Title: ralab, small monomeric GTPase, Danio rerio

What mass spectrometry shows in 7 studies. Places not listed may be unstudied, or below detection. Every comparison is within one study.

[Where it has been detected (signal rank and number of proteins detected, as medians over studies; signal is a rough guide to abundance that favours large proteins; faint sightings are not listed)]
- sperm [rank 620 of 4700 (1 study)]
- medulla oblongata [rank 330 of 580 (1 study)]
- endothelial cells [rank 760 of 2000 (1 study)]
- larval trunk [rank 2000 of 5700 (1 study)]
- PAC2 cells [rank 2200 of 6400 (1 study)]
- ventricle [rank 2600 of 5000 (1 study)]
- atrium [rank 3000 of 5300 (1 study)]

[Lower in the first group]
- day 28 (late stationary phase) vs day 4 (early exponential phase) [zebrafish PAC2 embryonic cell line cultured cells]: 2.2-fold (n=3)
- day 18 (early stationary phase) vs day 7 (mid-exponential phase) [zebrafish PAC2 embryonic cell line cultured cells]: 1.9-fold (n=3)

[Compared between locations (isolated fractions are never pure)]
- lens nucleus vs lens cortex [lens of adult wild-type AB zebrafish]: 2.5-fold higher (n=3)